**phkg2 – phosphorylase kinase in Danio rerio**

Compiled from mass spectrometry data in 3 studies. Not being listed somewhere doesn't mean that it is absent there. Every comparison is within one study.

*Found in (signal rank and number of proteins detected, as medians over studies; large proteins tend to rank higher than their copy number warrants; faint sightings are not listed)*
* liver  no. 2400 of 5200 (1 study)
* PAC2 cells  no. 3000 of 6400 (1 study)
* larval trunk  no. 3300 of 5700 (1 study)